Uncharacterized protein SAOUHSC_02013 (SAOUHSC_02013) in Staphylococcus aureus [P0A0K3]

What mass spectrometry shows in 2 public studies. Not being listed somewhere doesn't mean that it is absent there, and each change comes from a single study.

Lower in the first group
- monensin-resistant mutant 2 vs susceptible parent strain — Staphylococcus aureus USA300 JE2 strains grown in Mueller-Hinton broth — 5.1× (n=2)
- monensin-resistant mutant 3 vs susceptible parent strain — Staphylococcus aureus USA300 JE2 strains grown in Mueller-Hinton broth — 1.4× (n=2)
- monensin-resistant mutant 4 vs susceptible parent strain — Staphylococcus aureus USA300 JE2 strains grown in Mueller-Hinton broth — 5.8× (n=2)
- 0.39 µM I16 vs DMSO, exponential phase — Staphylococcus aureus NCTC 8325 cultures in exponential growth phase — 1.7× (n=3)
- 3.13 µM I16 vs DMSO, exponential phase — Staphylococcus aureus NCTC 8325 cultures in exponential growth phase — 4× (n=3)
- 3.13 µM I16 vs DMSO, stationary phase — Staphylococcus aureus NCTC 8325 cultures in stationary growth phase — 4× (n=3)